# FA 18:2;O2

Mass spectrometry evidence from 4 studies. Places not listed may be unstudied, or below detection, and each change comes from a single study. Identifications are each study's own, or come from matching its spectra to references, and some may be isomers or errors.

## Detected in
MIA PaCa-2 cells (Homo sapiens); 1 study
liver (Mus musculus); 1 study
blood serum (Rattus norvegicus); 1 study
blood plasma (Rattus norvegicus); 1 study